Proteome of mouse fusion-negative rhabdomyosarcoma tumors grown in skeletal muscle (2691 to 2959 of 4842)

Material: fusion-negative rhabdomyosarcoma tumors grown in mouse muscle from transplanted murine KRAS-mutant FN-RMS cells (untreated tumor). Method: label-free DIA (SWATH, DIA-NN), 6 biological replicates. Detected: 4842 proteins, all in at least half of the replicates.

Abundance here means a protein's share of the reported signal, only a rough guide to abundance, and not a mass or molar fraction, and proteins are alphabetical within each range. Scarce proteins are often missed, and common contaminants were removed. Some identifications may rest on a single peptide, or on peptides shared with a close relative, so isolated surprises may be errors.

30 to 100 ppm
symbol	protein_id	name
Aaas	P58742	Aladin
Aarsd1	Q3THG9	Alanyl-tRNA editing protein Aarsd1
Acadsb	Q9DBL1	Short/branched chain specific acyl-CoA dehydrogenase, mitochondrial
Acsf2	Q8VCW8	Medium-chain acyl-CoA ligase ACSF2, mitochondrial
Acsl5	Q8JZR0	Long-chain-fatty-acid--CoA ligase 5
Actr1b	Q8R5C5	Beta-centractin
Acy1	Q99JW2	Aminoacylase-1
Adam9	Q61072	Disintegrin and metalloproteinase domain-containing protein 9
Adprs	Q8CG72	ADP-ribosylhydrolase ARH3
Afap1	Q80YS6	Actin filament-associated protein 1
Agpat4	Q8K4X7	1-acyl-sn-glycerol-3-phosphate acyltransferase delta
Ahsa2	Q8N9S3	Activator of 90 kDa heat shock protein ATPase homolog 2
Akr1b10	G5E895	Aldo-keto reductase family 1, member B10 (aldose reductase)
Aldh3a2	P47740	Aldehyde dehydrogenase family 3 member A2
Amdhd2	Q8JZV7	N-acetylglucosamine-6-phosphate deacetylase
Anapc5	Q8BTZ4	Anaphase-promoting complex subunit 5
Ankrd17	Q99NH0	Ankyrin repeat domain-containing protein 17
Ano6	Q6P9J9	Anoctamin-6
Ap1s1	P61967	AP-1 complex subunit sigma-1A
Ap3m1	Q9JKC8	AP-3 complex subunit mu-1
Apoo	Q9DCZ4	MICOS complex subunit Mic26
Arhgef7	Q9ES28	Rho guanine nucleotide exchange factor 7
Atp13a1	Q9EPE9	Endoplasmic reticulum transmembrane helix translocase
Atrx	Q61687	Transcriptional regulator ATRX
AW551984	Q8BGF0	Expressed sequence AW551984
Babam1	Q3UI43	BRISC and BRCA1-A complex member 1
Bag1	Q60739	BAG family molecular chaperone regulator 1
Bicd2	Q921C5	Protein bicaudal D homolog 2
Brix1	Q9DCA5	Ribosome biogenesis protein BRX1 homolog
Btaf1	E9QAE3	B-TFIID TATA-box binding protein associated factor 1
C5ar1	P30993	C5a anaphylatoxin chemotactic receptor 1
Cab39	Q06138	Calcium-binding protein 39
Cand2	Q6ZQ73	Cullin-associated NEDD8-dissociated protein 2
Capn6	O35646	Calpain-6
Cbr2	P08074	Carbonyl reductase [NADPH] 2
Cbx1	P83917	Chromobox protein homolog 1
Ccdc43	Q9CR29	Coiled-coil domain-containing protein 43
Ccdc6	D3YZP9	Coiled-coil domain-containing protein 6
Ccs	Q9WU84	Copper chaperone for superoxide dismutase
Cd109	Q8R422	CD109 antigen
Cd163	Q2VLH6	Scavenger receptor cysteine-rich type 1 protein M130
Cd180	Q62192	CD180 antigen
Cd34	Q64314	Hematopoietic progenitor cell antigen CD34
Cd38	P56528	ADP-ribosyl cyclase/cyclic ADP-ribose hydrolase 1
Cd47	Q61735	Leukocyte surface antigen CD47
Cdk5	P49615	Cyclin-dependent kinase 5
Cdk7	Q03147	Cyclin-dependent kinase 7
Chil3	O35744	Chitinase-like protein 3
Ciao1	Q99KN2	Probable cytosolic iron-sulfur protein assembly protein CIAO1
Clasp2	Q8BRT1	CLIP-associating protein 2
Cog1	Q9Z160	Conserved oligomeric Golgi complex subunit 1
Coq9	Q8K1Z0	Ubiquinone biosynthesis protein COQ9, mitochondrial
Creb1	Q01147	Cyclic AMP-responsive element-binding protein 1
Cryzl1	Q921W4	Quinone oxidoreductase-like protein 1
Csnk2a2	O54833	Casein kinase II subunit alpha'
Ctnnbl1	Q9CWL8	Beta-catenin-like protein 1
Cttnbp2nl	Q99LJ0	CTTNBP2 N-terminal-like protein
Cul2	Q9D4H8	Cullin-2
Cul7	Q8VE73	Cullin-7
Cux1	P53564	Homeobox protein cut-like 1
Dag1	Q62165	Dystroglycan 1
Dera	Q91YP3	Deoxyribose-phosphate aldolase
Des	P31001	Desmin
Dok1	P97465	Docking protein 1
Dpm3	Q9D1Q4	Dolichol-phosphate mannosyltransferase subunit 3
Dpp9	Q8BVG4	Dipeptidyl peptidase 9
Dvl2	Q60838	Segment polarity protein dishevelled homolog DVL-2
Eci2	Q9WUR2	Enoyl-CoA delta isomerase 2
Efemp2	Q9WVJ9	EGF-containing fibulin-like extracellular matrix protein 2
Eif2b3	B1AUN2	Eukaryotic translation initiation factor 2B, subunit 3
Eif2b5	Q8CHW4	Translation initiation factor eIF2B subunit epsilon
Elp6	Q8BK75	Elongator complex protein 6
Emc8	O70378	ER membrane protein complex subunit 8
Enoph1	Q8BGB7	Enolase-phosphatase E1
Erc1	Q99MI1	ELKS/Rab6-interacting/CAST family member 1
Ergic3	Q9CQE7	Endoplasmic reticulum-Golgi intermediate compartment protein 3
Evl	P70429	Ena/VASP-like protein
Exosc3	Q7TQK4	Exosome complex component RRP40
Fblim1	Q71FD7	Filamin-binding LIM protein 1
Fbln2	P37889	Fibulin-2
Fcgr1	P26151	High affinity immunoglobulin gamma Fc receptor I
Fech	P22315	Ferrochelatase, mitochondrial
Fetub	Q9QXC1	Fetuin-B
Fkbp7	O54998	Peptidyl-prolyl cis-trans isomerase FKBP7
Flot1	O08917	Flotillin-1
Gfm1	Q8K0D5	Elongation factor G, mitochondrial
Gosr2	O35166	Golgi SNAP receptor complex member 2
Gpn1	Q8VCE2	GPN-loop GTPase 1
Grwd1	Q810D6	Glutamate-rich WD repeat-containing protein 1
Gtf2b	P62915	Transcription initiation factor IIB
Gtpbp1	O08582	GTP-binding protein 1
Gyg1	Q9R062	Glycogenin-1
Hddc2	Q3SXD3	5'-deoxynucleotidase HDDC2
Heatr3	Q8BQM4	HEAT repeat-containing protein 3
Hexim1	Q8R409	Protein HEXIM1
Hibch	Q8QZS1	3-hydroxyisobutyryl-CoA hydrolase, mitochondrial
Hk3	Q3TRM8	Hexokinase-3
Htt	P42859	Huntingtin
Ifih1	Q8R5F7	Interferon-induced helicase C domain-containing protein 1
Ifit2	Q64112	Interferon-induced protein with tetratricopeptide repeats 2
Ift25	Q9D6H2	Intraflagellar transport protein 25 homolog
Igbp1	Q61249	Immunoglobulin-binding protein 1
Ighv1-26	A0A075B5V0	Immunoglobulin heavy variable 1-26
Igkv6-13	A0A075B5N7	Immunoglobulin kappa variable 6-13
Ik	Q9Z1M8	Protein Red
Ikbkb	O88351	Inhibitor of nuclear factor kappa-B kinase subunit beta
Inpp5d	Q9ES52	Phosphatidylinositol 3,4,5-trisphosphate 5-phosphatase 1
Ipo8	Q7TMY7	Importin-8
Irgq	Q8VIM9	Immunity-related GTPase family Q protein
Itga3	Q62470	Integrin alpha-3
Itga7	Q61738	Integrin alpha-7
Itgb3	O54890	Integrin beta-3
Kcmf1	Q80UY2	E3 ubiquitin-protein ligase KCMF1
Kdelr1	Q99JH8	ER lumen protein-retaining receptor 1
Lama5	Q61001	Laminin subunit alpha-5
Lamtor3	O88653	Ragulator complex protein LAMTOR3
Lnpk	Q7TQ95	Endoplasmic reticulum junction formation protein lunapark
Lsm12	Q9D0R8	Protein LSM12
Ltbp2	O08999	Latent-transforming growth factor beta-binding protein 2
Ltn1	Q6A009	E3 ubiquitin-protein ligase listerin
Lzic	Q8K3C3	Protein LZIC
Mad1l1	Q9WTX8	Mitotic spindle assembly checkpoint protein MAD1
Man1a1	P45700	Mannosyl-oligosaccharide 1,2-alpha-mannosidase IA
Map2k4	P47809	Dual specificity mitogen-activated protein kinase kinase 4
Map2k6	P70236	Dual specificity mitogen-activated protein kinase kinase 6
Map4k4	P97820	Mitogen-activated protein kinase kinase kinase kinase 4
Map4k5	Q8BPM2	Mitogen-activated protein kinase kinase kinase kinase 5
Map7d1	A2AJI0	MAP7 domain-containing protein 1
Mbp	P04370	Myelin basic protein
Mccc2	Q3ULD5	Methylcrotonoyl-CoA carboxylase beta chain, mitochondrial
Mcmbp	Q8R3C0	Mini-chromosome maintenance complex-binding protein
Mical1	Q8VDP3	[F-actin]-monooxygenase MICAL1
Micos10	Q7TNS2	MICOS complex subunit Mic10
Mpi	Q924M7	Mannose-6-phosphate isomerase
Mpo	P11247	Myeloperoxidase
Mpst	Q99J99	3-mercaptopyruvate sulfurtransferase
Mrpl1	Q99N96	Large ribosomal subunit protein uL1m
Mrpl47	Q8K2Y7	Large ribosomal subunit protein uL29m
Mrpl9	Q99N94	Large ribosomal subunit protein bL9m
Mrps26	Q80ZS3	Small ribosomal subunit protein mS26
Mt-Cyb	P00158	Cytochrome b
Mtatp8	P03930	ATP synthase F(0) complex subunit 8
Mvd	Q99JF5	Diphosphomevalonate decarboxylase
Nceh1	Q8BLF1	Neutral cholesterol ester hydrolase 1
Ndrg2	Q9QYG0	Protein NDRG2
Ndufa5	Q9CPP6	NADH dehydrogenase [ubiquinone] 1 alpha subcomplex subunit 5
Nek7	Q9ES74	Serine/threonine-protein kinase Nek7
Nfyc	P70353	Nuclear transcription factor Y subunit gamma
Nhp2	Q9CRB2	H/ACA ribonucleoprotein complex subunit 2
Niban1	Q3UW53	Protein Niban 1
Nit2	Q9JHW2	Omega-amidase NIT2
Nmes1	Q810Q5	Normal mucosa of esophagus-specific gene 1 protein
Nop10	Q9CQS2	H/ACA ribonucleoprotein complex subunit 3
Npepl1	Q6NSR8	Probable aminopeptidase NPEPL1
Numbl	O08919	Numb-like protein
Nup62	Q63850	Nuclear pore glycoprotein p62
Nxn	P97346	Nucleoredoxin
Ogt	Q8CGY8	UDP-N-acetylglucosamine--peptide N-acetylglucosaminyltransferase 110 kDa subunit
Olfml3	Q8BK62	Olfactomedin-like protein 3
Osgep	Q8BWU5	tRNA N6-adenosine threonylcarbamoyltransferase
Paf1	Q8K2T8	RNA polymerase II-associated factor 1 homolog
Paox	Q8C0L6	Peroxisomal N(1)-acetyl-spermine/spermidine oxidase
Papola	Q61183	Poly(A) polymerase alpha
Parn	Q8VDG3	Poly(A)-specific ribonuclease PARN
Pbk	Q9JJ78	Lymphokine-activated killer T-cell-originated protein kinase
Pcbd2	Q9CZL5	Pterin-4-alpha-carbinolamine dehydratase 2
Pcyt2	Q922E4	Ethanolamine-phosphate cytidylyltransferase
Pecr	Q99MZ7	Peroxisomal trans-2-enoyl-CoA reductase
Pfdn4	Q3UWL8	Prefoldin subunit 4
Pglyrp1	O88593	Peptidoglycan recognition protein 1
Phpt1	Q9DAK9	14 kDa phosphohistidine phosphatase
Pi4k2a	Q2TBE6	Phosphatidylinositol 4-kinase type 2-alpha
Pik3r1	P26450	Phosphatidylinositol 3-kinase regulatory subunit alpha
Plcb3	P51432	1-phosphatidylinositol 4,5-bisphosphate phosphodiesterase beta-3
Plek	Q9JHK5	Pleckstrin
Pola1	P33609	DNA polymerase alpha catalytic subunit
Polr2a	P08775	DNA-directed RNA polymerase II subunit RPB1
Ppm1f	Q8CGA0	Protein phosphatase 1F
Ppox	P51175	Protoporphyrinogen oxidase
Ppp1r8	Q8R3G1	Nuclear inhibitor of protein phosphatase 1
Ppp1r9b	Q6R891	Neurabin-2
Ppp2r5d	Q7TNL5	Serine/threonine-protein phosphatase 2A 56 kDa regulatory subunit
Ppp3cb	P48453	Serine/threonine-protein phosphatase 2B catalytic subunit beta isoform
Ppp3r1	Q63810	Calcineurin subunit B type 1
Ppp6c	Q9CQR6	Serine/threonine-protein phosphatase 6 catalytic subunit
Ppp6r3	Q922D4	Serine/threonine-protein phosphatase 6 regulatory subunit 3
Prcp	Q7TMR0	Lysosomal Pro-X carboxypeptidase
Prim2	P33610	DNA primase large subunit
Ptgfrn	Q9WV91	Prostaglandin F2 receptor negative regulator
Ptgs1	P22437	Prostaglandin G/H synthase 1
Ptpn12	P35831	Tyrosine-protein phosphatase non-receptor type 12
Pwp1	Q99LL5	Periodic tryptophan protein 1 homolog
Pxn	Q8VI36	Paxillin
Pycard	Q9EPB4	Apoptosis-associated speck-like protein containing a CARD
Qsox2	Q3TMX7	Sulfhydryl oxidase 2
Qtrt1	Q9JMA2	Queuine tRNA-ribosyltransferase catalytic subunit 1
Qtrt2	B8ZXI1	Queuine tRNA-ribosyltransferase accessory subunit 2
Rars2	Q3U186	Probable arginine--tRNA ligase, mitochondrial
Rbfox2	Q8BP71	RNA binding protein fox-1 homolog 2
Rbm34	Q8C5L7	RNA-binding protein 34
Rbm5	Q91YE7	RNA-binding protein 5
Reps1	O54916	RalBP1-associated Eps domain-containing protein 1
Rhot1	Q8BG51	Mitochondrial Rho GTPase 1
Rida	P52760	2-iminobutanoate/2-iminopropanoate deaminase
Rnf114	Q9ET26	E3 ubiquitin-protein ligase RNF114
Rock1	P70335	Rho-associated protein kinase 1
Rp2	Q9EPK2	Protein XRP2
Rpap3	Q9D706	RNA polymerase II-associated protein 3
Rpf2	Q9JJ80	Ribosome production factor 2 homolog
Rragc	Q99K70	Ras-related GTP-binding protein C
Rras	P10833	Ras-related protein R-Ras
Rrs1	Q9CYH6	Ribosome biogenesis regulatory protein homolog
Sar1a	P36536	Small COPII coat GTPase SAR1A
Sbno1	Q689Z5	Protein strawberry notch homolog 1
Sec24a	Q3U2P1	Protein transport protein Sec24A
Seh1l	Q8R2U0	Nucleoporin SEH1
Selenof	Q9ERR7	Selenoprotein F
Selenoi	Q80TA1	Ethanolaminephosphotransferase 1
Selenos	Q9BCZ4	Selenoprotein S
Setd1a	E9PYH6	Histone-lysine N-methyltransferase SETD1A
Sik3	Q6P4S6	Serine/threonine-protein kinase SIK3
Slc16a3	P57787	Monocarboxylate transporter 4
Slc25a10	Q9QZD8	Mitochondrial dicarboxylate carrier
Slc25a51	Q5HZI9	Mitochondrial nicotinamide adenine dinucleotide transporter SLC25A51
Slc35b2	Q91ZN5	Adenosine 3'-phospho 5'-phosphosulfate transporter 1
Slc44a2	Q8BY89	Choline transporter-like protein 2
Smarcad1	Q04692	SWI/SNF-related matrix-associated actin-dependent regulator of chromatin subfamily A containing DEAD/H box 1
Smarcd2	Q99JR8	SWI/SNF-related matrix-associated actin-dependent regulator of chromatin subfamily D member 2
Smpdl3b	P58242	Acid sphingomyelinase-like phosphodiesterase 3b
Snx7	Q9CY18	Sorting nexin-7
Sorcs2	Q9EPR5	VPS10 domain-containing receptor SorCS2
Srpk1	O70551	SRSF protein kinase 1
Ston1	Q8CDJ8	Stonin-1
Strn4	P58404	Striatin-4
Stt3b	Q3TDQ1	Dolichyl-diphosphooligosaccharide--protein glycosyltransferase subunit STT3B
Stxbp1	O08599	Syntaxin-binding protein 1
Synpo	Q8CC35	Synaptopodin
Thbs1	P35441	Thrombospondin-1
Thoc2	B1AZI6	THO complex subunit 2
Thoc6	Q5U4D9	THO complex subunit 6 homolog
Tkfc	Q8VC30	Triokinase/FMN cyclase
Tmem181a	A0A338P7C9	Transmembrane protein 181A
Tmem214	Q8BM55	Transmembrane protein 214
Tnnt3	Q9QZ47	Troponin T, fast skeletal muscle
Tns2	Q8CGB6	Tensin-2
Tor3a	Q9ER38	Torsin-3A
Trappc5	Q9CQA1	Trafficking protein particle complex subunit 5
Triobp	Q99KW3	TRIO and F-actin-binding protein
Trmt1	Q3TX08	tRNA (guanine(26)-N(2))-dimethyltransferase
Trp53i11	Q4QQM4	Tumor protein p53-inducible protein 11
Trrap	Q80YV3	Transformation/transcription domain-associated protein
Tsr2	Q8C8T8	Pre-rRNA-processing protein TSR2 homolog
Uba6	Q8C7R4	Ubiquitin-like modifier-activating enzyme 6
Uba7	Q9DBK7	Ubiquitin-like modifier-activating enzyme 7
Ube2d1	P61080	Ubiquitin-conjugating enzyme E2 D1
Ube3c	Q80U95	Ubiquitin-protein ligase E3C
Ube4b	Q9ES00	Ubiquitin conjugation factor E4 B
Uqcrh	P99028	Cytochrome b-c1 complex subunit 6, mitochondrial
Usp15	Q8R5H1	Ubiquitin carboxyl-terminal hydrolase 15
Usp39	Q3TIX9	Ubiquitin carboxyl-terminal hydrolase 39
Usp47	Q8BY87	Ubiquitin carboxyl-terminal hydrolase 47
Vamp3	P63024	Vesicle-associated membrane protein 3
Vps51	Q3UVL4	Vacuolar protein sorting-associated protein 51 homolog
Wdr11	Q8K1X1	WD repeat-containing protein 11
Wdr18	Q4VBE8	WD repeat-containing protein 18
Xrn1	P97789	5'-3' exoribonuclease 1
Zmpste24	Q80W54	CAAX prenyl protease 1 homolog
Zmynd8	A2A484	Zinc finger, MYND-type containing 8
Zpr1	Q62384	Zinc finger protein ZPR1